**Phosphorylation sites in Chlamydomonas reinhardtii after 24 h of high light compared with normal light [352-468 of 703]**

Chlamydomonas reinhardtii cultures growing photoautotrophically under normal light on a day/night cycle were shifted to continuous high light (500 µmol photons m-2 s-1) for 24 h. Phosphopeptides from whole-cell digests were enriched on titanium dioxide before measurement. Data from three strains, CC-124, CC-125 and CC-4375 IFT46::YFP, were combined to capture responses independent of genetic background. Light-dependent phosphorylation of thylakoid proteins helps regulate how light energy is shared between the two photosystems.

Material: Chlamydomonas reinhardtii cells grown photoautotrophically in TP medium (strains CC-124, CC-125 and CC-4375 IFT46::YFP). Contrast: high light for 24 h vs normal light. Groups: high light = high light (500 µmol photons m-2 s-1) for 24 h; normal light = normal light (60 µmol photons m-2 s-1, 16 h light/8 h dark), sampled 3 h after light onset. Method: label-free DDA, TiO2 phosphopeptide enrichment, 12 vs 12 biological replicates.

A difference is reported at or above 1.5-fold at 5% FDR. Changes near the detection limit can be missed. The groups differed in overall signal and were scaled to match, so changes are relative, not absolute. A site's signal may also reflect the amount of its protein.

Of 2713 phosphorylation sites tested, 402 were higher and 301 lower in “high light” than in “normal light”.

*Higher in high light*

| gene name | residue | protein name | fold | same direction in |
| --- | --- | --- | --- | --- |
| CHLRE_09g392208v5 | S423 | //unknown protein// | 3-fold | 10/10 |
| CHLRE_05g246950v5 | S217 | //unknown protein// | 3-fold | 11/11 |
| EFG1 | T127 | Chloroplast elongation factor G___(1 of 1) K02355 - elongation factor G (fusA, GFM, EFG) | 3-fold | 12/12 |
| CAH6 | S35 | Carbonic Anhydrase 6___(1 of 3) PTHR11002//PTHR11002:SF17 - CARBONIC ANHYDRASE // SUBFAMILY NOT NAMED | 3-fold | 8/8 |
| CHLRE_17g721000v5 | S960 | (1 of 2) PTHR19229//PTHR19229:SF127 - ATP-BINDING CASSETTE TRANSPORTER SUBFAMILY A ABCA // SUBFAMILY NOT NAMED | 3-fold | 9/9 |
| CHLRE_07g357157v5 | S679 | (1 of 1) 1.14.13.99 - 24-hydroxycholesterol 7-alpha-hydroxylase / 24-hydroxycholesterol 7-alpha-monooxygenase | 3-fold | 10/10 |
| CHLRE_16g689087v5 | T24 | related to reticulon___(1 of 1) PTHR10994//PTHR10994:SF71 - RETICULON // RETICULON-LIKE PROTEIN B3 | 3-fold | 9/10 |
| CHLRE_08g380151v5 | T1670 | (1 of 1) PF00628//PF15613//PF15614 - PHD-finger (PHD) // WSTF, HB1, Itc1p, MBD9 motif 2 (WHIM2) // WSTF, HB1, Itc1p, MBD9 motif 3 (WHIM3) | 2.9-fold | 12/12 |
| AP4E1 | S820 | Epsilon4-Adaptin___(1 of 1) K12400 - AP-4 complex subunit epsilon-1 (AP4E1) | 2.9-fold | 12/12 |
| CHLRE_01g044650v5 | T130 | (1 of 1) PF00168//PF17047 - C2 domain (C2) // Synaptotagmin-like mitochondrial-lipid-binding domain (SMP_LBD) | 2.9-fold | 11/12 |
| CHLRE_14g618550v5 | S756 | //unknown protein// | 2.9-fold | 10/10 |
| CHLRE_14g627950v5 | S248 | 3-oxo-5-alpha-steroid 4-dehydrogenase family protein___(1 of 1) 1.3.1.22 - 3-oxo-5-alpha-steroid 4-dehydrogenase (NADP(+)) / Cholestenone 5-alpha-reductase | 2.9-fold | 12/12 |
| CHLRE_17g738751v5 | S205 | //unknown protein// | 2.9-fold | 7/7 |
| CHLRE_16g653700v5 | T618 | (1 of 1) PTHR10972:SF71 - OXYSTEROL-BINDING PROTEIN | 2.9-fold | 12/12 |
| CHLRE_08g367300v5 | S232 | (1 of 2) PF00439//PF17035 - Bromodomain (Bromodomain) // Bromodomain extra-terminal - transcription regulation (BET) | 2.9-fold | 11/12 |
| LPA1 | S582 | Translation elongation factor EFG/EF2, LepA-related___(1 of 1) K03596 - GTP-binding protein LepA (lepA) | 2.9-fold | 7/7 |
| ALS1 | T604 | Acetolactate synthase, large subunit___(1 of 1) K01652 - acetolactate synthase I/II/III large subunit (E2.2.1.6L, ilvB, ilvG, ilvI) | 2.9-fold | 12/12 |
| CHLRE_08g374950v5 | T497 | DUF155 domain-containing protein | 2.9-fold | 10/11 |
| CHLRE_05g246553v5 | S98 | //unknown protein// | 2.8-fold | 12/12 |
| CHLRE_04g225350v5 | S1216 | (1 of 1) PTHR14445 - GRB10 INTERACTING GYF PROTEIN | 2.8-fold | 4/4 |
| PIK1 | S1020 | Phosphatidylinositol 4-kinase___(1 of 1) PTHR10048//PTHR10048:SF15 - PHOSPHATIDYLINOSITOL KINASE // PHOSPHATIDYLINOSITOL 4-KINASE ALPHA-LIKE PROTEIN P2-RELATED | 2.8-fold | 12/12 |
| CHLRE_03g197350v5 | T452 | (1 of 1) K12860 - pre-mRNA-splicing factor CDC5/CEF1 (CDC5L, CDC5, CEF1) | 2.8-fold | 10/12 |
| CHLRE_06g310100v5 | S960 | (1 of 104) 2.7.11.25 - Mitogen-activated protein kinase kinase kinase / MLTK | 2.8-fold | 7/7 |
| ATG17 | S1052 | AuTophaGy related___(1 of 1) PTHR13222//PTHR13222:SF1 - CGTHBA PROTEIN -14 GENE PROTEIN // RB1-INDUCIBLE COILED-COIL PROTEIN 1 | 2.8-fold | 7/7 |
| CHLRE_17g720500v5 | S245 | (1 of 9) PTHR23084 - PHOSPHATIDYLINOSITOL-4-PHOSPHATE 5-KINASE RELATED | 2.8-fold | 9/9 |
| CHLRE_01g011400v5 | T983 | //unknown protein// | 2.8-fold | 9/9 |
| VPS53 | S964 | Subunit of GARP complex___(1 of 1) PTHR12820 - VACUOLAR SORTING PROTEIN 53 | 2.8-fold | 12/12 |
| CHLRE_10g418500v5 | S714 | //unknown protein// | 2.8-fold | 7/7 |
| CHLRE_07g321550v5 | S99 | bZIP transcription factor___(1 of 9) PF00170 - bZIP transcription factor (bZIP_1) | 2.8-fold | 12/12 |
| TBA1 | S416 | Translation factor for chloroplast psbA mRNA___(1 of 1) K00207 - dihydropyrimidine dehydrogenase (NADP+) (DPYD) | 2.8-fold | 12/12 |
| CNK4 | S489 | NimA-related protein kinase___(1 of 1) PTHR24361//PTHR24361:SF311 - MITOGEN-ACTIVATED KINASE KINASE KINASE // SUBFAMILY NOT NAMED | 2.8-fold | 12/12 |
| RPS10 | S162 | Cytosolic 80S ribosomal protein S10___(1 of 1) K02947 - small subunit ribosomal protein S10e (RP-S10e, RPS10) | 2.7-fold | 12/12 |
| FAP160 | S952 | Diphosphoinositol Pentakisphosphate Kinase___(1 of 2) 2.7.4.24 - Diphosphoinositol-pentakisphosphate kinase / PP-IP(5) kinase | 2.7-fold | 12/12 |
| CHLRE_05g242858v5 | T1431 and/or S1434 | //unknown protein// | 2.7-fold | 11/11 |
| CHLRE_03g157200v5 | S1495 | Protein kinase domain-containing protein | 2.7-fold | 8/8 |
| LCI9 | S569 | Low-CO2-inducible protein___(1 of 5) 3.2.1.3 - Glucan 1,4-alpha-glucosidase / Lysosomal alpha-glucosidase | 2.7-fold | 12/12 |
| CHLRE_13g579800v5 | S258 | (1 of 1) 2.7.4.26 - Isopentenyl phosphate kinase | 2.7-fold | 9/9 |
| CHLRE_12g510950v5 | S166 | //unknown protein// | 2.7-fold | 12/12 |
| FAP11 | S1376 | Flagellar Associated Protein 11___(1 of 6) PTHR10117 - TRANSIENT RECEPTOR POTENTIAL CHANNEL | 2.7-fold | 12/12 |
| CGL21 | T411 | Conserved in the Green Lineage | 2.7-fold | 11/11 |
| CHLRE_07g349850v5 | S2 | (1 of 15) PTHR22844 - F-BOX AND WD40 DOMAIN PROTEIN | 2.7-fold | 11/11 |
| FTR1 | S499 | Iron permease, membrane protein___(1 of 1) K07243 - high-affinity iron transporter (FTR, efeU) | 2.7-fold | 9/9 |
| TUBA1 | T349 | Tubulin alpha-1 chain | 2.7-fold | 10/11 |
| CHLRE_02g144500v5 | S345 | (1 of 5) PTHR10288 - KH DOMAIN CONTAINING RNA BINDING PROTEIN | 2.7-fold | 12/12 |
| PSAG | T72 | Photosystem I reaction center subunit V, chloroplastic | 2.7-fold | 9/9 |
| MOT6 | S417 | EF-hand domain-containing protein | 2.7-fold | 12/12 |
| SLY1 | S505 | SM/Sec1-family protein, SLY1 homolog___(1 of 1) PTHR11679//PTHR11679:SF2 - VESICLE PROTEIN SORTING-ASSOCIATED // SEC1 FAMILY DOMAIN-CONTAINING PROTEIN 1 | 2.7-fold | 12/12 |
| CHLRE_14g624600v5 | S50 | //unknown protein// | 2.7-fold | 10/10 |
| COA1 | S577 | Pantothenate kinase___(1 of 1) 2.7.1.33 - Pantothenate kinase / Pantothenic acid kinase | 2.7-fold | 12/12 |
| CHLRE_06g256400v5 | S325 | //unknown protein// | 2.6-fold | 12/12 |
| RPL35 | S23 | Cytosolic 80S ribosomal protein L35___(1 of 1) K02918 - large subunit ribosomal protein L35e (RP-L35e, RPL35) | 2.6-fold | 11/11 |
| CHLRE_04g232502v5 | S1374 | //unknown protein// | 2.6-fold | 7/7 |
| MAPKKK7 | S621 | Mitogen-Activated Protein Kinase Kinase Kinase___(1 of 46) PTHR23257//PTHR23257:SF394 - SERINE-THREONINE PROTEIN KINASE // SUBFAMILY NOT NAMED | 2.6-fold | 8/8 |
| CHLRE_01g012900v5 | S785 | ACT domain-containing protein | 2.6-fold | 8/9 |
| LAL3 | S817 | La-domain RNA-binding protein___(1 of 1) K18757 - la-related protein 1 (LARP1) | 2.6-fold | 12/12 |
| CHLRE_07g325450v5 | S253 | (1 of 1) KOG4650 - Predicted steroid reductase | 2.6-fold | 11/12 |
| SSA17 | S1391 | cilia-sensing, structure and/or assembly___(1 of 1) K16462 - centrosomal protein CEP164 (CEP164) | 2.6-fold | 11/12 |
| CHLRE_02g076100v5 | S334 | (1 of 36) PTHR18937 - STRUCTURAL MAINTENANCE OF CHROMOSOMES SMC FAMILY MEMBER | 2.6-fold | 5/6 |

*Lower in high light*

| gene | residue | protein name | fold | same direction in |
| --- | --- | --- | --- | --- |
| CHLRE_09g410600v5 | S118 | Phosphoprotein phosphatase 2C-related___(1 of 3) K17499 - protein phosphatase 1G | 2.3-fold | 6/6 |
| FAP183 | S2054 | EF-hand domain Flagellar Associated Protein 183___(1 of 14) PF13202 - EF hand (EF-hand_5) | 2.3-fold | 9/9 |
| CHLRE_08g358546v5 | S51 | //unknown protein// | 2.2-fold | 5/5 |
| ATPVG | S7 | Vacuolar ATP synthase subunit G___(1 of 1) K02152 - V-type H+-transporting ATPase subunit G (ATPeV1G, ATP6G) | 2.2-fold | 12/12 |
| CHLRE_17g703250v5 | S347 | UDP-galactose/glucose transporter___(1 of 2) K15281 - solute carrier family 35 (SLC35D) | 2.2-fold | 10/10 |
| CHLRE_16g659150v5 | S454 | (1 of 6) PF00076//PF14259 - RNA recognition motif. (a.k.a. RRM, RBD, or RNP domain) (RRM_1) // RNA recognition motif (a.k.a. RRM, RBD, or RNP domain) (RRM_6) | 2.2-fold | 12/12 |
| ALB3.2 | T325 | Inner membrane ALBINO3-like protein 2, chloroplastic | 2.2-fold | 10/11 |
| RSP17 | S428 | Radial Spoke Protein 17 | 2.2-fold | 6/6 |
| EIF5B1 | T807 | Eukaryotic initiation factor, eIF-5B___(1 of 1) K03243 - translation initiation factor 5B (EIF5B) | 2.2-fold | 9/9 |
| CHLRE_07g344400v5 | S279 | (1 of 3) 1.1.1.95 - Phosphoglycerate dehydrogenase / Phosphoglyceric acid dehydrogenase | 2.2-fold | 11/11 |
| ATP1A | S96 | Mitochondrial F1F0 ATP synthase, alpha subunit___(1 of 1) K02132 - F-type H+-transporting ATPase subunit alpha (ATPeF1A, ATP5A1, ATP1) | 2.2-fold | 7/7 |
| CHLRE_16g673821v5 | S486 | (1 of 268) PTHR23257 - SERINE-THREONINE PROTEIN KINASE | 2.2-fold | 6/6 |
| CHLRE_10g428050v5 | S1089 | //unknown protein// | 2.2-fold | 12/12 |
| CHLRE_03g205550v5 | S699 | (1 of 10) PTHR11207 - RIBONUCLEASE III | 2.2-fold | 10/10 |
| CHLRE_12g543850v5 | S2781 | (1 of 1) PF09497 - Transcription mediator complex subunit Med12 (Med12) | 2.1-fold | 9/9 |
| CHLRE_03g204750v5 | S410 | (1 of 1) PTHR21027 - TRNA-SPLICING ENDONUCLEASE SUBUNIT SEN54 | 2.1-fold | 10/12 |
| DEG6 | S24 | Deg protease___(1 of 2) PTHR22939:SF67 - PROTEASE DO-LIKE 9 | 2.1-fold | 4/4 |
| FAP55 | S494 and/or S498 | Flagellar Associated Protein 55 | 2.1-fold | 9/9 |
| CHLRE_12g512400v5 | S196 | (1 of 1) PTHR30224//PTHR30224:SF3 - ELECTRON TRANSPORT PROTEIN // SUBFAMILY NOT NAMED | 2.1-fold | 8/8 |
| GWD1 | S387 | R1 Protein, alpha-glucan water dikinase___(1 of 1) K08244 - alpha-glucan, water dikinase (E2.7.9.4) | 2.1-fold | 9/9 |
| CHLRE_09g391652v5 | S254 | (1 of 1) K14833 - nucleolar complex protein 2 (NOC2) | 2.1-fold | 12/12 |
| CHLRE_12g496900v5 | S73 | (1 of 2) PF01844//PF03235 - HNH endonuclease (HNH) // Protein of unknown function DUF262 (DUF262) | 2.1-fold | 5/7 |
| CHLRE_16g685929v5 | S383 | //unknown protein// | 2.1-fold | 9/11 |
| STD1 | S187 | Dual-Specificity Tyrosine-Regulated Protein Kinase involved in starch degradation___(1 of 2) PTHR24058:SF23 - SERINE/THREONINE KINASE-RELATED | 2.1-fold | 10/12 |
| MBB1 | S570 | PsbB mRNA maturation factor Mbb1, chloroplastic | 2.1-fold | 12/12 |
| ATM3 | S842 | Half-size ABC transporter, membrane protein___(1 of 2) K05661 - ATP-binding cassette, subfamily B (MDR/TAP), member 6 (ABCB6) | 2.1-fold | 7/7 |
| CHLRE_03g150900v5 | S273 | //unknown protein// | 2-fold | 11/11 |
| FAP384 | S272 | Flagellar Associated Protein 384 | 2-fold | 11/12 |
| CHLRE_10g441450v5 | S229 | (1 of 1) K14786 - protein KRI1 (KRI1) | 2-fold | 12/12 |
| Lhcb4 | T11 | Chlorophyll a-b binding protein CP29 | 2-fold | 12/12 |
| CHLRE_06g262400v5 | S1212 | (1 of 1) K14676 - lysophospholipid hydrolase (NTE, NRE) | 2-fold | 12/12 |
| CHLRE_10g457150v5 | S346 | Protein FAM91A1 | 2-fold | 11/12 |
| PTX2 | S115 | Phototaxis regulator | 2-fold | 11/12 |
| PYR7 | S577 | CTP synthase___(1 of 1) 6.3.4.2 - CTP synthase (glutamine hydrolyzing) / UTP--ammonia ligase | 2-fold | 12/12 |
| CHLRE_02g081250v5 | S479 | //unknown protein// | 2-fold | 12/12 |
| CHLRE_01g025551v5 | S1427 | //unknown protein// | 2-fold | 7/7 |
| CHLRE_02g088700v5 | S78 | //unknown protein// | 2-fold | 12/12 |
| CHLRE_02g141550v5 | S141 | (1 of 1) PTHR23327//PTHR23327:SF12 - RING FINGER PROTEIN 127 // ATP-DEPENDENT PROTEASE LA DOMAIN-CONTAINING PROTEIN | 2-fold | 11/12 |
| FAP2 | S175 | TPR-domain Flagellar Associated Protein 2___(1 of 3) PTHR19959:SF128 - KINESIN LIGHT CHAIN 2 | 2-fold | 12/12 |
| PETE | S57 | Plastocyanin, chloroplastic | 2-fold | 11/12 |
| CHLRE_01g051450v5 | S24 | Histone deacetylase complex subunit SAP30 Sin3 binding domain-containing protein | 2-fold | 10/12 |
| CHLRE_16g680700v5 | S268 | (1 of 1) PF12481 - Aluminium induced protein (DUF3700) | 2-fold | 10/10 |
| CHLRE_16g663600v5 | S224 | Major facilitator superfamily (MFS) profile domain-containing protein | 2-fold | 12/12 |
| GPM1 | S158 | Phosphoglucomutase___(1 of 1) PTHR22573//PTHR22573:SF2 - PHOSPHOHEXOMUTASE FAMILY MEMBER // PHOSPHOGLUCOMUTASE | 2-fold | 12/12 |
| PYK5 | S597 | Pyruvate kinase___(1 of 3) PTHR11817:SF4 - PYRUVATE KINASE | 2-fold | 12/12 |
| FAP56 | T57 | Flagellar Associated Protein 56 | 1.9-fold | 8/10 |
| CHLRE_01g003524v5 | S49 | (1 of 1) PF13499//PF14531 - EF-hand domain pair (EF-hand_7) // Kinase-like (Kinase-like) | 1.9-fold | 9/11 |
| CHLRE_10g459600v5 | S1051 | (1 of 1) K14832 - ribosome biogenesis protein MAK21 (MAK21, NOC1, CEBPZ) | 1.9-fold | 9/11 |
| CHLRE_13g581900v5 | S92 | //unknown protein// | 1.9-fold | 8/8 |
| CHLRE_01g025050v5 | S349 | (1 of 8) PTHR10071 - TRANSCRIPTION FACTOR GATA GATA BINDING FACTOR | 1.9-fold | 10/10 |
| CHLRE_07g325736v5 | S337 | (1 of 16) PF04755 - PAP_fibrillin (PAP_fibrillin) | 1.9-fold | 12/12 |
| STT7 | S533 | Serine/threonine-protein kinase stt7, chloroplastic | 1.9-fold | 12/12 |
| NDA2 | S67 | thylakoid NADH dehydrogenase___(1 of 3) K17871 - NADH:ubiquinone reductase (non-electrogenic) (ndh1) | 1.9-fold | 12/12 |
| CHLRE_02g087000v5 | S378 | (1 of 96) PF01753 - MYND finger (zf-MYND) | 1.9-fold | 10/11 |
| ATG17 | S904 | AuTophaGy related___(1 of 1) PTHR13222//PTHR13222:SF1 - CGTHBA PROTEIN -14 GENE PROTEIN // RB1-INDUCIBLE COILED-COIL PROTEIN 1 | 1.9-fold | 12/12 |
| AGO3 | S1020 | Argonaute-like protein___(1 of 2) K11593 - eukaryotic translation initiation factor 2C (ELF2C, AGO) | 1.9-fold | 7/7 |
| CHLRE_05g232950v5 | S130 | (1 of 1) K13110 - microfibrillar-associated protein 1 (MFAP1) | 1.9-fold | 7/8 |
| FAP165 | T22 | Flagellar Associated Protein 165___(1 of 7) PF00582 - Universal stress protein family (Usp) | 1.9-fold | 11/11 |
| POC7 | S55 | similar to GMP phosphodiesterase, delta subunit___(1 of 1) PTHR12951 - RETINAL PROTEIN 4 | 1.9-fold | 11/12 |